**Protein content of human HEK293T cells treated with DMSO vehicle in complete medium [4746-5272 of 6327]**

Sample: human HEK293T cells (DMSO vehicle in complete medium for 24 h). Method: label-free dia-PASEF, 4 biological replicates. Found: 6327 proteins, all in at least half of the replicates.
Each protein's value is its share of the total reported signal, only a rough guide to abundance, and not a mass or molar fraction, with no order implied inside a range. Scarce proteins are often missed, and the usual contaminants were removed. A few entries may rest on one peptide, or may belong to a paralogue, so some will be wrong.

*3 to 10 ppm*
gene_name,protein
AAAS,Aladin
AAR2,Protein AAR2 homolog
ACO1,Cytoplasmic aconitate hydratase
ACSL3,Fatty acid CoA ligase Acsl3
ACTR6,Actin-related protein 6
AFG2A,ATPase family gene 2 protein homolog A
AFG3L2,Mitochondrial inner membrane m-AAA protease component AFG3L2
AGAP3,"Arf-GAP with GTPase, ANK repeat and PH domain-containing protein 3"
AIDA,"Axin interactor, dorsalization-associated protein"
AK4,"Adenylate kinase 4, mitochondrial"
AKR1E2,"1,5-anhydro-D-fructose reductase"
ALDH1A2,Retinal dehydrogenase 2
ALDH1B1,"Aldehyde dehydrogenase X, mitochondrial"
ALDH1L2,Mitochondrial 10-formyltetrahydrofolate dehydrogenase
ALDH3A2,Aldehyde dehydrogenase family 3 member A2
ALKBH4,Alpha-ketoglutarate-dependent dioxygenase alkB homolog 4
ALKBH8,tRNA (carboxymethyluridine(34)-5-O)-methyltransferase ALKBH8
ALX1,ALX homeobox protein 1
AMMECR1,Nuclear protein AMMECR1
AMMECR1L,AMMECR1-like protein
ANAPC1,Anaphase-promoting complex subunit 1
ANKRD13A,Ankyrin repeat domain-containing protein 13A
ANKRD27,Ankyrin repeat domain-containing protein 27
ANKRD50,Ankyrin repeat domain-containing protein 50
ANXA1,Annexin A1
ANXA4,Annexin A4
AP2A1,AP-2 complex subunit alpha-1
AP3B1,AP-3 complex subunit beta-1
APLF,Aprataxin and PNK-like factor
ARAP1,"Arf-GAP with Rho-GAP domain, ANK repeat and PH domain-containing protein 1"
ARG2,"Arginase-2, mitochondrial"
ARHGEF11,Rho guanine nucleotide exchange factor 11
ARHGEF16,Rho guanine nucleotide exchange factor 16
ARL1,ADP-ribosylation factor-like protein 1
ARL13B,ADP-ribosylation factor-like protein 13B
ARL14EP,ARL14 effector protein
ARL15,ADP-ribosylation factor-like protein 15
ARL2,ADP-ribosylation factor-like protein 2
ARLN,Sarcoplasmic/endoplasmic reticulum calcium ATPase regulator ARLN
ARMT1,Damage-control phosphatase ARMT1
ARSA,Arylsulfatase A
ASCC1,Activating signal cointegrator 1 complex subunit 1
ASPM,Abnormal spindle-like microcephaly-associated protein
ASS1,Argininosuccinate synthase
ASXL1,Polycomb group protein ASXL1
ATF6B,Cyclic AMP-dependent transcription factor ATF-6 beta
ATP5MG,"ATP synthase F(0) complex subunit g, mitochondrial"
ATP6AP1,V-type proton ATPase subunit S1
BACH2,Transcription regulator protein BACH2
BAG5,BAG family molecular chaperone regulator 5
BATF3,Basic leucine zipper transcriptional factor ATF-like 3
BCL2L13,Bcl-2-like protein 13
BLTP3A,Bridge-like lipid transfer protein family member 3A
BNIP3,BCL2/adenovirus E1B 19 kDa protein-interacting protein 3
BRPF1,Peregrin
BTRC,F-box/WD repeat-containing protein 1A
C17orf75,Protein Njmu-R1
C2orf74,Uncharacterized protein C2orf74
C5orf22,UPF0489 protein C5orf22
CABIN1,Calcineurin-binding protein cabin-1
CAMK1,Calcium/calmodulin-dependent protein kinase type 1
CAND2,Cullin-associated NEDD8-dissociated protein 2
CASK,Peripheral plasma membrane protein CASK
CCDC134,Coiled-coil domain-containing protein 134
CCDC138,Coiled-coil domain-containing protein 138
CCDC184,Coiled-coil domain-containing protein 184
CCDC34,Coiled-coil domain-containing protein 34
CCDC92,Coiled-coil domain-containing protein 92
CCSAP,"Centriole, cilia and spindle-associated protein"
CCZ1B/CCZ1,Vacuolar fusion protein CCZ1 homolog B
CDC16,Cell division cycle protein 16 homolog
CDC27,Cell division cycle protein 27 homolog
CDK6,Cyclin-dependent kinase 6
CEBPA,CCAAT/enhancer-binding protein alpha
CENATAC,Centrosomal AT-AC splicing factor
CENPK,Centromere protein K
CEP112,Centrosomal protein of 112 kDa
CEP68,Centrosomal protein of 68 kDa
CEP85L,Centrosomal protein of 85 kDa-like
CHAC2,Glutathione-specific gamma-glutamylcyclotransferase 2
CHD1L,Chromodomain-helicase-DNA-binding protein 1-like
CHD6,Chromodomain-helicase-DNA-binding protein 6
CHEK2,Serine/threonine-protein kinase Chk2
CIT,Citron Rho-interacting kinase
CLEC16A,Protein CLEC16A
CLPTM1,Putative lipid scramblase CLPTM1
CMAS,N-acylneuraminate cytidylyltransferase
CMIP,C-Maf-inducing protein
CNNM2,Metal transporter CNNM2
CNOT8,CCR4-NOT transcription complex subunit 8
CNTLN,Centlein
COASY,Bifunctional coenzyme A synthase
COL6A1,Collagen alpha-1(VI) chain
COQ9,"Ubiquinone biosynthesis protein COQ9, mitochondrial"
CPPED1,Serine/threonine-protein phosphatase CPPED1
CRAMP1,Protein cramped-like
CREBZF,CREB/ATF bZIP transcription factor
CRNKL1,Crooked neck-like protein 1
CSNK1A1,Casein kinase I isoform alpha
CSNK2A2,Casein kinase II subunit alpha'
CST3,Cystatin-C
CUL5,Cullin-5
CYFIP1,Cytoplasmic FMR1-interacting protein 1
DARS2,"Aspartate--tRNA ligase, mitochondrial"
DCAF13,DDB1- and CUL4-associated factor 13
DCK,Deoxycytidine kinase
DDX49,Probable ATP-dependent RNA helicase DDX49
DDX56,Probable ATP-dependent RNA helicase DDX56
DEF6,Differentially expressed in FDCP 6 homolog
DESI1,Desumoylating isopeptidase 1
DHX40,Probable ATP-dependent RNA helicase DHX40
DICER1,Endoribonuclease Dicer
DIP2A,Disco-interacting protein 2 homolog A
DIS3L2,DIS3-like exonuclease 2
DNAJC13,DnaJ homolog subfamily C member 13
DNAJC6,Auxilin
DPCD,Protein DPCD
DPM3,Dolichol-phosphate mannosyltransferase subunit 3
DUSP12,Dual specificity protein phosphatase 12
DVL1,Segment polarity protein dishevelled homolog DVL-1
DYNLT1,Dynein light chain Tctex-type 1
DYNLT3,Dynein light chain Tctex-type 3
EAF2,ELL-associated factor 2
ECD,Protein ecdysoneless homolog
EDEM3,ER degradation-enhancing alpha-mannosidase-like protein 3
EEIG2,EEIG family member 2
EFNB3,Ephrin-B3
EGFR,Epidermal growth factor receptor
EID1,EP300-interacting inhibitor of differentiation 1
EIF2B3,Translation initiation factor eIF2B subunit gamma
ELP4,Elongator complex protein 4
EMC2,ER membrane protein complex subunit 2
EME1,Structure-specific endonuclease subunit EME1
ENDOD1,Endonuclease domain-containing 1 protein
ENPP4,Bis(5'-adenosyl)-triphosphatase ENPP4
ERLIN1,Erlin-1
EVI5,Ecotropic viral integration site 5 protein homolog
EVL,Ena/VASP-like protein
EXOC3,Exocyst complex component 3
EXOC6B,Exocyst complex component 6B
EXOSC2,Exosome complex component RRP4
EXOSC5,Exosome complex component RRP46
FABP6,Gastrotropin
FAH,Fumarylacetoacetase
FAM135A,Protein FAM135A
FAM234A,Protein FAM234A
FBXO22,F-box only protein 22
FEZ1,Fasciculation and elongation protein zeta-1
FGD1,"FYVE, RhoGEF and PH domain-containing protein 1"
FIGNL1,Fidgetin-like protein 1
FIS1,Mitochondrial fission 1 protein
FOXM1,Forkhead box protein M1
FOXP1,Forkhead box protein P1
FRMD4B,FERM domain-containing protein 4B
FRS2,Fibroblast growth factor receptor substrate 2
FTSJ1,tRNA (cytidine(32)/guanosine(34)-2'-O)-methyltransferase
FYCO1,FYVE and coiled-coil domain-containing protein 1
FZD7/FZD2,Frizzled-7
GABPB2,GA-binding protein subunit beta-2
GAREM1,GRB2-associated and regulator of MAPK protein 1
GATA2,Endothelial transcription factor GATA-2
GBE1,"1,4-alpha-glucan-branching enzyme"
GCA,Grancalcin
GFUS,GDP-L-fucose synthase
GGNBP2,Gametogenetin-binding protein 2
GKAP1,G kinase-anchoring protein 1
GMDS,"GDP-mannose 4,6 dehydratase"
GMIP,GEM-interacting protein
GMPPB,Mannose-1-phosphate guanylyltransferase catalytic subunit beta
GMPR2,GMP reductase 2
GNG10,Guanine nucleotide-binding protein G(I)/G(S)/G(O) subunit gamma-10
GPD1L,Glycerol-3-phosphate dehydrogenase 1-like protein
GSTK1,Glutathione S-transferase kappa 1
GSTZ1,Maleylacetoacetate isomerase
GTF3C1,General transcription factor 3C polypeptide 1
HACL1,2-hydroxyacyl-CoA lyase 1
HDAC6,Protein deacetylase HDAC6
HDHD5,Haloacid dehalogenase-like hydrolase domain-containing 5
HELQ,Helicase POLQ-like
HIF1AN,Hypoxia-inducible factor 1-alpha inhibitor
HIKESHI,Protein Hikeshi
HIRA,Protein HIRA
HIVEP2,Transcription factor HIVEP2
HOXA9,Homeobox protein Hox-A9
HSD17B12,Very-long-chain 3-oxoacyl-CoA reductase
HSP90AA4P,Putative heat shock protein HSP 90-alpha A4
HSPA13,Heat shock 70 kDa protein 13
HYCC1,Hyccin
HYLS1,Centriolar and ciliogenesis-associated protein HYLS1
ICE2,Little elongation complex subunit 2
ICOSLG,ICOS ligand
IFI27L2,Interferon alpha-inducible protein 27-like protein 2
IFRD1,Interferon-related developmental regulator 1
IFT88,Intraflagellar transport protein 88 homolog
IGF1R,Insulin-like growth factor 1 receptor
ILK,Scaffold protein ILK
INPP5J,"Phosphatidylinositol 4,5-bisphosphate 5-phosphatase A"
INTS1,Integrator complex subunit 1
IRAK1,Interleukin-1 receptor-associated kinase 1
ISL2,Insulin gene enhancer protein ISL-2
ITGA1,Integrin alpha-1
IVD,"Isovaleryl-CoA dehydrogenase, mitochondrial"
KANK1,KN motif and ankyrin repeat domain-containing protein 1
KAT5,Histone acetyltransferase KAT5
KATNAL1,Katanin p60 ATPase-containing subunit A-like 1
KDM2A,Lysine-specific demethylase 2A
KDM4A,Lysine-specific demethylase 4A
KDM5A,Lysine-specific demethylase 5A
KIAA0232,Uncharacterized protein KIAA0232
KIAA0586,Protein TALPID3
KIF13A,Kinesin-like protein KIF13A
KIF13B,Kinesin-like protein KIF13B
KIF18A,Kinesin-like protein KIF18A
KIF24,Kinesin-like protein KIF24
KLF5,Krueppel-like factor 5
KRBA1,Protein KRBA1
KRCC1,Lysine-rich coiled-coil protein 1
LACTB2,Endoribonuclease LACTB2
LAMB2,Laminin subunit beta-2
LANCL1,Glutathione S-transferase LANCL1
LBHD1,LBH domain-containing protein 1
LCA5,Lebercilin
LDLR,Low-density lipoprotein receptor
LRFN1,Leucine-rich repeat and fibronectin type III domain-containing protein 1
LRIG1,Leucine-rich repeats and immunoglobulin-like domains protein 1
LRRC41,Leucine-rich repeat-containing protein 41
LRWD1,Leucine-rich repeat and WD repeat-containing protein 1
LZTS2,Leucine zipper putative tumor suppressor 2
MAF,Transcription factor Maf
MAFB,Transcription factor MafB
MAGT1,Dolichyl-diphosphooligosaccharide--protein glycosyltransferase subunit MAGT1
MAP2,Microtubule-associated protein 2
MAPK14,Mitogen-activated protein kinase 14
MCEE,"Methylmalonyl-CoA epimerase, mitochondrial"
ME1,NADP-dependent malic enzyme
MED12,Mediator of RNA polymerase II transcription subunit 12
MED13,Mediator of RNA polymerase II transcription subunit 13
MED7,Mediator of RNA polymerase II transcription subunit 7
METTL1,tRNA (guanine-N(7)-)-methyltransferase
METTL5,rRNA N(6)-adenosine-methyltransferase METTL5
MEX3A,RNA-binding protein MEX3A
MGRN1,E3 ubiquitin-protein ligase MGRN1
MINPP1,Multiple inositol polyphosphate phosphatase 1
MIS18BP1,Mis18-binding protein 1
MMAB,Corrinoid adenosyltransferase MMAB
MMGT1,ER membrane protein complex subunit 5
MORF4L1,Mortality factor 4-like protein 1
MORN2,MORN repeat-containing protein 2
MRPL1,Large ribosomal subunit protein uL1m
MRPL24,Large ribosomal subunit protein uL24m
MRPL45,Large ribosomal subunit protein mL45
MRPS10,Small ribosomal subunit protein uS10m
MRPS11,Small ribosomal subunit protein uS11m
MRPS15,Small ribosomal subunit protein uS15m
MRPS25,Small ribosomal subunit protein mS25
MRPS7,Small ribosomal subunit protein uS7m
MRPS9,Small ribosomal subunit protein uS9m
MSTO1,Protein misato homolog 1
MTA1,Metastasis-associated protein MTA1
MTMR1,Phosphatidylinositol-3-phosphate phosphatase MTMR1
MTRFR,Mitochondrial translation release factor in rescue
MTX2,Metaxin-2
MXI1,Max-interacting protein 1
MYLK,"Myosin light chain kinase, smooth muscle"
MYO1B,Unconventional myosin-Ib
MYO1C,Unconventional myosin-Ic
MYO1D,Unconventional myosin-Id
NAB1,NGFI-A-binding protein 1
NABP2,SOSS complex subunit B1
NCDN,Neurochondrin
NCKAP1,Nck-associated protein 1
NDUFA10,"NADH dehydrogenase [ubiquinone] 1 alpha subcomplex subunit 10, mitochondrial"
NDUFA13,NADH dehydrogenase [ubiquinone] 1 alpha subcomplex subunit 13
NDUFB8,"NADH dehydrogenase [ubiquinone] 1 beta subcomplex subunit 8, mitochondrial"
NECTIN3,Nectin-3
NEK4,Serine/threonine-protein kinase Nek4
NFATC4,"Nuclear factor of activated T-cells, cytoplasmic 4"
NFIL3,Nuclear factor interleukin-3-regulated protein
NIF3L1,NIF3-like protein 1
NIPSNAP1,Protein NipSnap homolog 1
NIT1,Deaminated glutathione amidase
NMT2,Glycylpeptide N-tetradecanoyltransferase 2
NNT,"NAD(P) transhydrogenase, mitochondrial"
NOB1,RNA-binding protein NOB1
NOL9,Polynucleotide 5'-hydroxyl-kinase NOL9
NOVA1,RNA-binding protein Nova-1
NR3C2,Mineralocorticoid receptor
NUP85,Nuclear pore complex protein Nup85
NXN,Nucleoredoxin
OSBPL9,Oxysterol-binding protein-related protein 9
OSER1,Oxidative stress-responsive serine-rich protein 1
OSTC,Oligosaccharyltransferase complex subunit OSTC
OTULIN,Ubiquitin thioesterase otulin
OXA1L,Mitochondrial inner membrane protein OXA1L
PALB2,Partner and localizer of BRCA2
PALS1,Protein PALS1
PANK2,"Pantothenate kinase 2, mitochondrial"
PCGF5,Polycomb group RING finger protein 5
PCID2,PCI domain-containing protein 2
PCK2,"Phosphoenolpyruvate carboxykinase [GTP], mitochondrial"
PDIA5,Protein disulfide-isomerase A5
PHLDB3,Pleckstrin homology-like domain family B member 3
PIAS1,E3 SUMO-protein ligase PIAS1
PIK3C2B,Phosphatidylinositol 4-phosphate 3-kinase C2 domain-containing subunit beta
PISD,"Phosphatidylserine decarboxylase proenzyme, mitochondrial"
PKIA,cAMP-dependent protein kinase inhibitor alpha
PKMYT1,Membrane-associated tyrosine- and threonine-specific cdc2-inhibitory kinase
PKN1,Serine/threonine-protein kinase N1
PLAGL2,Zinc finger protein PLAGL2
PLEKHA1,Pleckstrin homology domain-containing family A member 1
PLEKHG2,Pleckstrin homology domain-containing family G member 2
PLIN2,Perilipin-2
PLOD2,"Procollagen-lysine,2-oxoglutarate 5-dioxygenase 2"
PLPP3,Phospholipid phosphatase 3
PMPCA,Mitochondrial-processing peptidase subunit alpha
PNPT1,"Polyribonucleotide nucleotidyltransferase 1, mitochondrial"
POC5,Centrosomal protein POC5
POFUT1,GDP-fucose protein O-fucosyltransferase 1
POGLUT3,Protein O-glucosyltransferase 3
POLD2,DNA polymerase delta subunit 2
POLGARF,POLG alternative reading frame
POLR1F,DNA-directed RNA polymerase I subunit RPA43
POLR2G,DNA-directed RNA polymerase II subunit RPB7
POR,NADPH--cytochrome P450 reductase
PPP2R1B,Serine/threonine-protein phosphatase 2A 65 kDa regulatory subunit A beta isoform
PPP6C,Serine/threonine-protein phosphatase 6 catalytic subunit
PPRC1,Peroxisome proliferator-activated receptor gamma coactivator-related protein 1
PRCP,Lysosomal Pro-X carboxypeptidase
PREPL,Prolyl endopeptidase-like
PRR14,Proline-rich protein 14
PRTFDC1,Phosphoribosyltransferase domain-containing protein 1
PSMG3,Proteasome assembly chaperone 3
PTER,N-acetyltaurine hydrolase
PTRH2,"Peptidyl-tRNA hydrolase 2, mitochondrial"
PTS,6-pyruvoyl tetrahydrobiopterin synthase
PUS1,Pseudouridylate synthase 1 homolog
PUS7L,Pseudouridylate synthase PUS7L
PWP2,Periodic tryptophan protein 2 homolog
PWWP2A,PWWP domain-containing protein 2A
QDPR,Dihydropteridine reductase
QSOX2,Sulfhydryl oxidase 2
QTRT1,Queuine tRNA-ribosyltransferase catalytic subunit 1
RAB11FIP2,Rab11 family-interacting protein 2
RAB13,Ras-related protein Rab-13
RAB18,Ras-related protein Rab-18
RAB4A,Ras-related protein Rab-4A
RAB6A,Ras-related protein Rab-6A
RAB8A,Ras-related protein Rab-8A
RABGGTA,Geranylgeranyl transferase type-2 subunit alpha
RAF1,RAF proto-oncogene serine/threonine-protein kinase
RALA,Ras-related protein Ral-A
RALBP1,RalA-binding protein 1
RAP2C,Ras-related protein Rap-2c
RASSF8,Ras association domain-containing protein 8
RB1CC1,RB1-inducible coiled-coil protein 1
RBBP9,Serine hydrolase RBBP9
RBM48,RNA-binding protein 48
RCOR3,REST corepressor 3
REEP2,Receptor expression-enhancing protein 2
REEP3,Receptor expression-enhancing protein 3
RER1,Protein RER1
RESF1,Retroelement silencing factor 1
REST,RE1-silencing transcription factor
RETREG2,Reticulophagy regulator 2
RFC3,Replication factor C subunit 3
RHOT2,Mitochondrial Rho GTPase 2
RIC8A,Chaperone Ric-8A
RIOK3,Serine/threonine-protein kinase RIO3
RIOX2,Ribosomal oxygenase 2
RMDN1,Regulator of microtubule dynamics protein 1
RMI1,RecQ-mediated genome instability protein 1
RMND5A,E3 ubiquitin-protein transferase RMND5A
RNF111,E3 ubiquitin-protein ligase Arkadia
RNF168,E3 ubiquitin-protein ligase RNF168
RNF216,E3 ubiquitin-protein ligase RNF216
ROBO3,Roundabout homolog 3
RPP30,Ribonuclease P protein subunit p30
RRAGC,Ras-related GTP-binding protein C
RUFY3,Protein RUFY3
RUNDC1,RUN domain-containing protein 1
RXRB,Retinoic acid receptor RXR-beta
SCD,Stearoyl-CoA desaturase
SDC4,Syndecan-4
SDHAF3,"Succinate dehydrogenase assembly factor 3, mitochondrial"
SEC23B,Protein transport protein Sec23B
SEC61A1,Protein transport protein Sec61 subunit alpha isoform 1
SELENOO,"Protein adenylyltransferase SelO, mitochondrial"
SENP7,Sentrin-specific protease 7
SERPINI1,Neuroserpin
SESN2,Sestrin-2
SGF29,SAGA-associated factor 29
SH3BGRL2,SH3 domain-binding glutamic acid-rich-like protein 2
SH3BP4,SH3 domain-binding protein 4
SH3RF1,E3 ubiquitin-protein ligase SH3RF1
SHQ1,Protein SHQ1 homolog
SIK2,Serine/threonine-protein kinase SIK2
SIRPA,Tyrosine-protein phosphatase non-receptor type substrate 1
SKA1,SKA complex subunit 1
SKIL,Ski-like protein
SLC1A3,Excitatory amino acid transporter 1
SLC20A1,Sodium-dependent phosphate transporter 1
SLC25A6,ADP/ATP translocase 3
SLC29A1,Equilibrative nucleoside transporter 1
SLC38A10,Solute carrier family 38 member 10
SMAD2,Mothers against decapentaplegic homolog 2
SMAD5,Mothers against decapentaplegic homolog 5
SMC6,Structural maintenance of chromosomes protein 6
SMOC1,SPARC-related modular calcium-binding protein 1
SMPDL3B,Acid sphingomyelinase-like phosphodiesterase 3b
SMYD5,Protein-lysine N-trimethyltransferase SMYD5
SOBP,Sine oculis-binding protein homolog
SORT1,Sortilin
SOX6,Transcription factor SOX-6
SPC25,Kinetochore protein Spc25
SPCS2,Signal peptidase complex subunit 2
SPNS1,Protein spinster homolog 1
SPRY1,Protein sprouty homolog 1
SRC,Proto-oncogene tyrosine-protein kinase Src
SRGAP1,SLIT-ROBO Rho GTPase-activating protein 1
SRPRA,Signal recognition particle receptor subunit alpha
STARD3NL,STARD3 N-terminal-like protein
STAT3,Signal transducer and activator of transcription 3
STIL,SCL-interrupting locus protein
STK32C,Serine/threonine-protein kinase 32C
STOM,Stomatin
STX1A,Syntaxin-1A
STX3,Syntaxin-3
SUCLA2,"Succinate--CoA ligase [ADP-forming] subunit beta, mitochondrial"
SULT1A1,Sulfotransferase 1A1
SUMF1,Formylglycine-generating enzyme
SYNE2,Nesprin-2
TAF13,Transcription initiation factor TFIID subunit 13
TAF1C,TATA box-binding protein-associated factor RNA polymerase I subunit C
TAF6,Transcription initiation factor TFIID subunit 6
TAF9,Transcription initiation factor TFIID subunit 9
TBC1D13,TBC1 domain family member 13
TBC1D2B,TBC1 domain family member 2B
TBL1X,F-box-like/WD repeat-containing protein TBL1X
TBL1Y,F-box-like/WD repeat-containing protein TBL1Y
TBL3,Transducin beta-like protein 3
TCHP,Trichoplein keratin filament-binding protein
TCP11L1,T-complex protein 11-like protein 1
TFCP2,Alpha-globin transcription factor CP2
TFDP2,Transcription factor Dp-2
TFEB,Transcription factor EB
TGIF2,Homeobox protein TGIF2
TGOLN2,Trans-Golgi network integral membrane protein 2
THAP1,THAP domain-containing protein 1
THAP12,52 kDa repressor of the inhibitor of the protein kinase
THOC5,THO complex subunit 5
THOC6,THO complex subunit 6
TIA1,Cytotoxic granule associated RNA binding protein TIA1
TIAM1,Rho guanine nucleotide exchange factor TIAM1
TIGAR,"Fructose-2,6-bisphosphatase TIGAR"
TIMM23/TIMM23B,Mitochondrial import inner membrane translocase subunit Tim23
TKFC,Triokinase/FMN cyclase
TMEM106B,Transmembrane protein 106B
TMEM115,Transmembrane protein 115
TMEM51,Transmembrane protein 51
TMX2,Thioredoxin-related transmembrane protein 2
TNPO3,Transportin-3
TNRC18,Trinucleotide repeat-containing gene 18 protein
TOE1,Target of EGR1 protein 1
TOPORS,E3 ubiquitin-protein ligase Topors
TPMT,Thiopurine S-methyltransferase
TPRN,Taperin
TRIM37,E3 ubiquitin-protein ligase TRIM37
TRIM47,E3 ubiquitin-protein ligase TRIM47
TRMT13,tRNA:m(4)X modification enzyme TRM13 homolog
TSEN15,tRNA-splicing endonuclease subunit Sen15
TSEN54,tRNA-splicing endonuclease subunit Sen54
TTC5,Tetratricopeptide repeat protein 5
TTC9C,Tetratricopeptide repeat protein 9C
TUBGCP2,Gamma-tubulin complex component 2
UBALD2,UBA-like domain-containing protein 2
UBE2Q1,Ubiquitin-conjugating enzyme E2 Q1
UBE2S,Ubiquitin-conjugating enzyme E2 S
UBE2Z,Ubiquitin-conjugating enzyme E2 Z
UBXN4,UBX domain-containing protein 4
UCKL1,Uridine-cytidine kinase-like 1
UGP2,UTP--glucose-1-phosphate uridylyltransferase
ULBP2,UL16-binding protein 2
UNCX,Homeobox protein unc-4 homolog
UNG,Uracil-DNA glycosylase
UQCRQ,Cytochrome b-c1 complex subunit 8
USP37,Ubiquitin carboxyl-terminal hydrolase 37
UTP14C,U3 small nucleolar RNA-associated protein 14 homolog C
UTP15,U3 small nucleolar RNA-associated protein 15 homolog
UTP20,Small subunit processome component 20 homolog
UVSSA,UV-stimulated scaffold protein A
VKORC1,Vitamin K epoxide reductase complex subunit 1
VLDLR,Very low-density lipoprotein receptor
VPS18,Vacuolar protein sorting-associated protein 18 homolog
VPS37A,Vacuolar protein sorting-associated protein 37A
VPS4B,Vacuolar protein sorting-associated protein 4B
WDR3,WD repeat-containing protein 3
WDR46,WD repeat-containing protein 46
YEATS4,YEATS domain-containing protein 4
YIPF3,Protein YIPF3
ZBED3,Zinc finger BED domain-containing protein 3
ZBTB11,Zinc finger and BTB domain-containing protein 11
ZBTB24,Zinc finger and BTB domain-containing protein 24
ZBTB3,Zinc finger and BTB domain-containing protein 3
ZC3H3,Zinc finger CCCH domain-containing protein 3
ZC3H7B,Zinc finger CCCH domain-containing protein 7B
ZDHHC8,Palmitoyltransferase ZDHHC8
ZFHX2,Zinc finger homeobox protein 2
ZFPL1,Zinc finger protein-like 1
ZMPSTE24,CAAX prenyl protease 1 homolog
ZMYM5,Zinc finger MYM-type protein 5
ZNF114,Zinc finger protein 114
ZNF189,Zinc finger protein 189
ZNF267,Zinc finger protein 267
ZNF3,Zinc finger protein 3
ZNF316,Zinc finger protein 316
ZNF410,Zinc finger protein 410
ZNF496,Zinc finger protein 496
ZNF518B,Zinc finger protein 518B
ZNF524,Zinc finger protein 524
ZNF536,Zinc finger protein 536
ZNF616,Zinc finger protein 616
ZNF652,Zinc finger protein 652
ZNF70,Zinc finger protein 70
ZSCAN2,Zinc finger and SCAN domain-containing protein 2
ZSCAN21,Zinc finger and SCAN domain-containing protein 21
ZW10,Centromere/kinetochore protein zw10 homolog
ZWILCH,Protein zwilch homolog